Title: CRYZ (Quinone oxidoreductase) in Homo sapiens (entries 1 to 278 of 1115)

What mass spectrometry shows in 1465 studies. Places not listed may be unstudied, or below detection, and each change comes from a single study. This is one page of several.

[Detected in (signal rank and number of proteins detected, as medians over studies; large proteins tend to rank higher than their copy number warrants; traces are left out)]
- 2-cell embryo: no. 21 of 6100 (1 study)
- germinal vesicle oocytes: no. 24 of 6000 (1 study)
- kidney tubules: no. 41 of 5000 (1 study)
- blastocyst: no. 51 of 5800 (1 study)
- oocytes: no. 64 of 1900 (1 study)
- kidney cortex: no. 100 of 4600 (2 studies, 39 to 160)
- kidney: no. 79 of 2700 (10 studies, middle half 60 to 100)
- kidney tubulointerstitium: no. 150 of 6800 (1 study)
- VL-17A cells: no. 170 of 6100 (1 study)
- primary hepatocytes: no. 160 of 4900 (3 studies, 120 to 200)
- hepatocyte spheroids: no. 130 of 3200 (3 studies, 110 to 140)
- hepatocytes: no. 150 of 3500 (7 studies, 120 to 190)
- liver: no. 170 of 4700 (21 studies, middle half 140 to 230)
- left atrium: no. 200 of 5300 (1 study)
- H1944 cells: no. 160 of 2700 (1 study)
- exocrine pancreas: no. 250 of 5800 (2 studies, 210 to 280)
- articular chondrocytes: no. 280 of 7200 (1 study)
- cartilage chondrocytes: no. 180 of 3100 (1 study)
- adipose tissue mast cells: no. 180 of 3000 (1 study)
- HepAD38 cells: no. 230 of 4400 (1 study)
- skin mast cells: no. 190 of 2900 (1 study)
- gastric tumor tissue: no. 140 of 1500 (1 study)
- MEG-01 cells: no. 320 of 7300 (2 studies, 77 to 560)
- chronic lymphocytic leukemia cells: no. 230 of 3800 (3 studies, 230 to 380)
- K029A cells: no. 310 of 6600 (1 study)
- iris: no. 200 of 2800 (1 study)
- sensorimotor cortex: no. 220 of 3200 (1 study)
- gastric tumor tissue immune cells: no. 160 of 1600 (1 study)
- middle temporal gyrus: no. 240 of 3200 (1 study)
- right ventricle myocardium: no. 210 of 2600 (1 study)
- SW1710 cells: no. 210 of 2500 (1 study)
- skin tumor: no. 340 of 6500 (1 study)
- lens: no. 120 of 880 (2 studies)
- prostate tumor orthograft (Homo sapiens with Mus musculus): no. 230 of 3000 (1 study)
- pancreatic islets: no. 290 of 4700 (3 studies, 230 to 380)
- pancreas: no. 220 of 2600 (7 studies, 84 to 2900)
- tubulointerstitium: no. 150 of 1300 (1 study)
- patient-derived tumoroids: no. 350 of 6600 (1 study)
- LS180 cells: no. 450 of 11000 (1 study)
- proximal tubular epithelial cells: no. 340 of 6400 (1 study)
- Calu-3 cells (Homo sapiens with Severe acute respiratory syndrome coronavirus 2): no. 370 of 7400 (4 studies, 220 to 730)
- C3A cells: no. 270 of 3400 (1 study)
- occipital artery: no. 300 of 4200 (1 study)
- OE19 cells: no. 260 of 3200 (1 study)
- Calu-3 cells: no. 400 of 7400 (2 studies, 250 to 550)
- liver spheroids: no. 280 of 3700 (2 studies, 240 to 320)
- urinary bladder: no. 260 of 3100 (2 studies, 160 to 350)
- induced hepatocytes: no. 360 of 5900 (1 study)
- gingival fibroblasts (Homo sapiens with Human alphaherpesvirus 1): no. 340 of 5200 (1 study)
- A549 cells (Homo sapiens with Influenza A virus): no. 390 of 7100 (4 studies, 360 to 570)
- pancreatic neuroendocrine neoplasm: no. 400 of 7000 (1 study)
- T2 cells: no. 330 of 4700 (1 study)
- choroid plexus organoids: no. 380 of 6300 (1 study)
- iPSC-derived retinal pigment epithelium: no. 420 of 7600 (1 study)
- RCC4 cells: no. 390 of 6300 (1 study)
- ovarian carcinoma: no. 320 of 4400 (1 study)
- right atrium: no. 360 of 5200 (2 studies, 180 to 550)
- CuFi-5 cells: no. 300 of 3700 (1 study)
- left ventricle: no. 360 of 5000 (5 studies, 190 to 460)
- exocrine pancreas parenchyma: no. 260 of 2500 (1 study)
- A-498 cells: no. 390 of 5300 (2 studies, 310 to 480)
- hepatocyte-like cells: no. 310 of 3300 (1 study)
- placenta barrier model: no. 450 of 7000 (1 study)
- patient-derived glioblastoma cells: no. 340 of 4100 (1 study)
- pericytes: no. 440 of 6500 (1 study)
- prostate: no. 280 of 2500 (5 studies, 180 to 450)
- lung adenocarcinoma: no. 380 of 4800 (2 studies, 370 to 390)
- LS1034 cells: no. 490 of 7900 (1 study)
- SaOS-2 cells: no. 410 of 5400 (2 studies, 230 to 590)
- adrenal gland: no. 450 of 6300 (3 studies, 180 to 500)
- temporal artery: no. 370 of 4200 (1 study)
- UMRC-2 cells: no. 280 of 2400 (1 study)
- RPTEC/TERT1 cells: no. 330 of 3300 (2 studies, 330 to 340)
- HepG2 cells: no. 440 of 5800 (21 studies, middle half 360 to 600)
- Caki-1 cells: no. 270 of 2200 (3 studies, 250 to 620)
- dental pulp stem cells: no. 380 of 4400 (1 study)
- A549-ACE2 cells (Homo sapiens with Severe acute respiratory syndrome-related coronavirus): no. 440 of 5700 (1 study)
- ACHN cells: no. 340 of 3400 (1 study)
- gastric tumor stroma: no. 230 of 1500 (1 study)
- NCI-H23 cells: no. 430 of 5400 (2 studies, 300 to 570)
- thyroid gland: no. 370 of 4000 (3 studies, 240 to 580)
- metastatic pancreatic ductal adenocarcinoma tumor: no. 500 of 7000 (1 study)
- AsPC-1 cells: no. 380 of 4000 (3 studies, 380 to 500)
- mitral valve: no. 340 of 3000 (1 study)
- pancreatic tumor epithelium: no. 350 of 3200 (1 study)
- alveolar type 2 epithelial cells: no. 310 of 2600 (1 study)
- liver microtissues: no. 220 of 1300 (1 study)
- jejunal enterocytes: no. 500 of 6200 (1 study)
- ReN-derived astrocytes: no. 310 of 2300 (1 study)
- femoral artery: no. 380 of 3600 (1 study)
- ovarian clear cell carcinoma cells: no. 510 of 6100 (1 study)
- metastatic tumor: no. 300 of 2100 (1 study)
- 786-O cells: no. 260 of 1600 (3 studies, 85 to 370)
- mural thrombus: no. 270 of 1700 (1 study)
- pancreatic duct-like organoids: no. 470 of 5200 (2 studies, 460 to 480)
- kidney organoids: no. 410 of 3800 (2 studies, 370 to 440)
- OV81.2 cells: no. 560 of 7200 (1 study)
- LX-2 cells: no. 560 of 7300 (2 studies, 530 to 600)
- endometrial organoids: no. 220 of 1100 (1 study)
- Huh7 cells: no. 550 of 6900 (13 studies, middle half 320 to 690)
- AGS cells: no. 490 of 5300 (3 studies, 480 to 680)
- A549 cells: no. 530 of 6200 (32 studies, middle half 390 to 710)
- A549 cells (Homo sapiens with Influenza B virus): no. 490 of 5300 (1 study)
- Huh7 cells (Homo sapiens with MERS coronavirus): no. 560 of 6900 (1 study)
- hepatic progenitor cells: no. 390 of 3400 (1 study)
- skin-derived mast cells: no. 430 of 4100 (1 study)
- infrarenal aorta: no. 330 of 2300 (1 study)
- PEO1 cells: no. 540 of 6300 (1 study)
- pancreatic ductal adenocarcinoma xenograft (Homo sapiens with Mus musculus): no. 360 of 2800 (1 study)
- medulloblastoma tumor: no. 630 of 8300 (1 study)
- liver metastasis: no. 580 of 7000 (1 study)
- right atrial appendage: no. 440 of 3900 (1 study)
- thoracic aorta: no. 580 of 6800 (1 study)
- OVSAHO cells: no. 500 of 5000 (1 study)
- naive T cells: no. 520 of 5400 (1 study)
- heart: no. 380 of 2800 (5 studies, 300 to 490)
- memory T cells: no. 530 of 5500 (1 study)
- bile: no. 320 of 2000 (2 studies)
- LPS141 cells: no. 590 of 6600 (1 study)
- left ventricle myocardium: no. 380 of 2700 (3 studies, 220 to 530)
- CD34+ hematopoietic stem/progenitor cells: no. 610 of 7000 (1 study)
- JHOC-5 cells: no. 610 of 6900 (2 studies, 450 to 770)
- RMG-1 cells: no. 370 of 2500 (1 study)
- meningioma: no. 340 of 2100 (1 study)
- heart left ventricle: no. 420 of 3100 (5 studies, 320 to 830)
- kidney tubular epithelial cells: no. 730 of 9200 (1 study)
- endometrium: no. 480 of 4000 (1 study)
- IMR-90 cells: no. 670 of 7500 (1 study)
- mobilized peripheral blood CD34+ cells: no. 710 of 8300 (1 study)
- KYSE-270 cells: no. 710 of 8300 (1 study)
- U-87 MG cells: no. 560 of 5200 (4 studies, 440 to 1000)
- premotor cortex: no. 480 of 3700 (1 study)
- iPSC-derived cardiac cells: no. 650 of 6800 (1 study)
- Ewing sarcoma cells: no. 670 of 7300 (1 study)
- medulloblastoma: no. 690 of 7700 (2 studies, 610 to 780)
- epidermis of skin equivalent: no. 480 of 3700 (1 study)
- pancreatic tumor: no. 570 of 5100 (4 studies, 320 to 840)
- DLD-1 cells: no. 490 of 3800 (9 studies, middle half 460 to 560)
- SK-MEL-2 cells: no. 650 of 6600 (1 study)
- NCI-H660 cells: no. 800 of 9500 (1 study)
- dental pulp: no. 240 of 870 (1 study)
- stem cell-derived cardiomyocyte aggregates: no. 520 of 4000 (1 study)
- soleus muscle: no. 560 of 4700 (2 studies, 480 to 650)
- myocardium: no. 440 of 2800 (1 study)
- Caki-2 cells: no. 380 of 2100 (2 studies, 210 to 550)
- A549 cells (Homo sapiens with Human adenovirus C serotype 5): no. 620 of 5600 (1 study)
- PSN1 cells: no. 790 of 8900 (1 study)
- limbal epithelial stem cells: no. 540 of 4100 (1 study)
- intestinal epithelial cell monolayers: no. 620 of 5500 (1 study)
- SUIT-2.028 cells: no. 350 of 1700 (1 study)
- valve interstitial cells: no. 730 of 7600 (1 study)
- glomeruli: no. 340 of 1600 (3 studies, 210 to 710)
- synovial membrane: no. 710 of 7000 (1 study)
- cerebral cortex: no. 630 of 5500 (5 studies, 460 to 1000)
- ChiPS4 cells: no. 530 of 3900 (1 study)
- renal proximal tubular epithelial cells (Homo sapiens with BK polyomavirus): no. 740 of 7500 (1 study)
- amnion: no. 400 of 2100 (1 study)
- RH36 cells: no. 560 of 4300 (1 study)
- muscle-tendon tissue: no. 470 of 3000 (1 study)
- anterior lens capsule: no. 640 of 5500 (1 study)
- skin organoid epidermis: no. 730 of 7100 (1 study)
- renal proximal tubular epithelial cells: no. 750 of 7500 (1 study)
- Huh7 cells (Homo sapiens with SARS coronavirus): no. 700 of 6500 (1 study)
- podocytes: no. 450 of 2700 (2 studies, 390 to 510)
- jejunal mucosa: no. 710 of 6400 (1 study)
- dorsolateral prefrontal cortex: no. 470 of 2800 (1 study)
- colorectal cancer organoids: no. 600 of 4600 (4 studies, 430 to 1100)
- BT40 cells: no. 600 of 4600 (1 study)
- uterosacral ligament: no. 260 of 870 (1 study)
- CFPAC-1 cells: no. 410 of 2200 (2 studies, 370 to 460)
- A549 cells (Homo sapiens with Severe acute respiratory syndrome coronavirus 2): no. 560 of 4100 (4 studies, 300 to 720)
- 451Lu cells: no. 560 of 4000 (1 study)
- bile duct: no. 470 of 2800 (2 studies, 430 to 500)
- N/TERT-1 keratinocytes: no. 740 of 6900 (1 study)
- lymph node perfusate: no. 340 of 1500 (1 study)
- HK-2 cells (Homo sapiens with Severe acute respiratory syndrome coronavirus 2): no. 590 of 4300 (1 study)
- KM12SM cells: no. 740 of 6700 (1 study)
- naive B cells: no. 520 of 3300 (2 studies, 460 to 570)
- stratum corneum: no. 540 of 3500 (1 study)
- retinal pigment epithelium: no. 760 of 7100 (1 study)
- KM12C cells: no. 740 of 6800 (1 study)
- seminal vesicle: no. 390 of 1800 (1 study)
- brainstem: no. 570 of 4000 (1 study)
- N/TERT keratinocytes: no. 620 of 4700 (1 study)
- carotid artery: no. 320 of 1200 (2 studies, 190 to 440)
- HepaRG cells: no. 430 of 2200 (3 studies, 400 to 440)
- bronchial epithelial cells (Homo sapiens with Severe acute respiratory syndrome-related coronavirus): no. 670 of 5400 (1 study)
- anus: no. 460 of 2600 (1 study)
- interventricular septum: no. 680 of 5400 (1 study)
- LS174T cells: no. 640 of 4700 (2 studies, 530 to 740)
- HCCLM3 cells: no. 710 of 5800 (1 study)
- adrenal medulla: no. 460 of 2400 (1 study)
- HUVEC-CS cells: no. 720 of 5900 (1 study)
- Huh1 cells: no. 710 of 5900 (2 studies, 530 to 900)
- NUGC cells: no. 440 of 2200 (1 study)
- CD3+ T cells: no. 520 of 3100 (1 study)
- cartilage: no. 240 of 620 (1 study)
- GAMG cells: no. 790 of 7000 (2 studies, 630 to 950)
- internal thoracic artery endothelial cells: no. 520 of 3000 (1 study)
- brain: no. 590 of 3800 (5 studies, 100 to 760)
- iPSC-derived astrocytes: no. 780 of 6800 (4 studies, 280 to 890)
- ERα-CALUX cells: no. 660 of 4700 (1 study)
- CA1 region of hippocampus: no. 700 of 5300 (1 study)
- nasal mucosa: no. 480 of 2400 (2 studies, 440 to 520)
- bronchial epithelial cells (Homo sapiens with Severe acute respiratory syndrome coronavirus 2): no. 710 of 5400 (1 study)
- hippocampus: no. 620 of 4100 (4 studies, 310 to 820)
- pericytes (Homo sapiens with Human immunodeficiency virus 1 with Severe acute respiratory syndrome coronavirus 2): no. 780 of 6500 (1 study)
- A549 cells (Homo sapiens with Simian adenovirus Y25 with Severe acute respiratory syndrome coronavirus 2): no. 780 of 6400 (1 study)
- A549-hACE2 cells: no. 800 of 6700 (1 study)
- medulla oblongata: no. 530 of 2900 (1 study)
- lung tumor: no. 670 of 4700 (5 studies, 400 to 920)
- peripheral blood leukocytes: no. 620 of 4100 (1 study)
- low-grade serous ovarian carcinoma cell lines: no. 730 of 5500 (1 study)
- paraganglioma: no. 580 of 3500 (1 study)
- cultured adipocytes: no. 760 of 6000 (1 study)
- lymph node: no. 440 of 2000 (1 study)
- ovarian tumor: no. 850 of 7300 (3 studies, 340 to 920)
- DKFZ-BT40 cells: no. 750 of 5600 (1 study)
- lung: no. 560 of 3200 (8 studies, middle half 510 to 670)
- HCC827 cells: no. 670 of 4500 (2 studies, 580 to 760)
- LN-18 cells: no. 470 of 2300 (1 study)
- Huh-7 Lunet cells: no. 520 of 2700 (1 study)
- colon submucosa/wall: no. 550 of 3000 (1 study)
- LM3 cells: no. 730 of 5300 (1 study)
- glomerulus: no. 430 of 1800 (5 studies, 180 to 560)
- umbilical artery: no. 230 of 500 (1 study)
- substantia nigra: no. 580 of 3200 (4 studies, 360 to 830)
- SNU-C5 cells (Homo sapiens with Escherichia coli): no. 970 of 9100 (1 study)
- MKN cells: no. 480 of 2200 (1 study)
- SK-N-SH cells: no. 590 of 3300 (1 study)
- NCI-H2030 cells: no. 770 of 5600 (2 studies, 550 to 980)
- frontal cortex: no. 610 of 3500 (6 studies, 340 to 830)
- OV231 cells: no. 870 of 7200 (1 study)
- olfactory bulb: no. 570 of 3000 (2 studies, 420 to 710)
- A549-hACE2 cells (Homo sapiens with Severe acute respiratory syndrome coronavirus 2): no. 840 of 6700 (1 study)
- dermal interstitial fluid: no. 370 of 1300 (1 study)
- gastric cancer cell lines: no. 900 of 7500 (1 study)
- occipital cortex: no. 640 of 3800 (1 study)
- pericytes (Homo sapiens with Severe acute respiratory syndrome coronavirus 2): no. 840 of 6500 (1 study)
- glioma stem cells: no. 960 of 8500 (2 studies, 520 to 1400)
- entorhinal cortex: no. 720 of 4800 (1 study)
- iPSC-derived midbrain progenitor cells: no. 850 of 6700 (1 study)
- aortic valve: no. 640 of 3800 (1 study)
- Huh7 cells (Homo sapiens with Severe acute respiratory syndrome coronavirus 2): no. 800 of 5900 (2 studies, 660 to 930)
- A2780 cells: no. 810 of 6100 (4 studies, 660 to 1500)
- brain organoids (Homo sapiens with Oropouche virus): no. 760 of 5200 (1 study)
- articular cartilage: no. 650 of 3800 (2 studies, 220 to 1100)
- differentiated neural progenitor cells: no. 810 of 5900 (1 study)
- left atrial appendage: no. 490 of 2200 (1 study)
- iPSC-derived neuronal cells: no. 920 of 7600 (1 study)
- HBLAK cells: no. 520 of 2400 (1 study)
- iPSC-derived astrocytes (Homo sapiens with JC polyomavirus): no. 920 of 7600 (1 study)
- DAOY cells: no. 820 of 5900 (2 studies, 430 to 1200)
- transplanted colon organoids: no. 730 of 4700 (1 study)
- cardiac endothelial cells: no. 980 of 8400 (1 study)
- trophoblast stem cells: no. 770 of 5200 (2 studies, 600 to 940)
- bone marrow mesenchymal stem cells: no. 680 of 4000 (3 studies, 32 to 1900)
- cultured cancer cells: no. 980 of 8300 (1 study)
- K562 cells: no. 830 of 5900 (23 studies, middle half 730 to 990)
- iPS cells: no. 670 of 3800 (4 studies, 550 to 1000)
- H1299 cells: no. 920 of 7300 (3 studies, 680 to 1000)
- RD cells: no. 950 of 7700 (2 studies, 860 to 1000)
- colon goblet cells: no. 890 of 6800 (1 study)
- cancer cell lines: no. 910 of 6900 (2 studies, 610 to 1200)
- craniopharyngioma: no. 660 of 3600 (1 study)
- dentate gyrus: no. 760 of 4900 (1 study)
- temporal lobe: no. 670 of 3800 (1 study)
- PC-3 cells: no. 880 of 6400 (9 studies, middle half 760 to 1000)
- RKO cells: no. 790 of 5200 (9 studies, middle half 650 to 910)
- colon: no. 720 of 4300 (8 studies, middle half 650 to 850)
- MDA-MB-468 cells: no. 820 of 5600 (5 studies, 400 to 1100)
- intracellular in epithelial cells (Pseudomonas aeruginosa with Homo sapiens): no. 720 of 4200 (1 study)
- visceral adipose tissue: no. 520 of 2300 (3 studies, 460 to 900)
- brainstem organoids: no. 600 of 3000 (1 study)
- meninges: no. 580 of 2800 (2 studies, 330 to 840)
- SNU-C5 cells: no. 990 of 8000 (1 study)
- CD8+ T cells: no. 540 of 2400 (4 studies, 470 to 1500)
- white matter: no. 560 of 2600 (5 studies, 470 to 1400)